**Probable L-serine dehydratase, alpha chain (sdaAA) in Bacillus subtilis [O34607]**

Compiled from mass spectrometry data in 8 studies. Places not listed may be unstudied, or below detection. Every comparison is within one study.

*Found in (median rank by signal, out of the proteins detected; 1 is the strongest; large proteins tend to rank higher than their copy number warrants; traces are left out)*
* cultured cells	no. 510 of 1700 (7 studies, 320 to 720)
* pellicle biofilm	no. 980 of 2500 (1 study)

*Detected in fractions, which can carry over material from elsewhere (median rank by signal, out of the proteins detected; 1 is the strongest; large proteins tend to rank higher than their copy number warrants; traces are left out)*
* cultured cells, soluble fraction	no. 310 of 1700 (1 study)

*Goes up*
* Bacillus subtilis 168 cells grown in LB; ymcA deletion vs wild type, late exponential phase: 1.7× (n=4)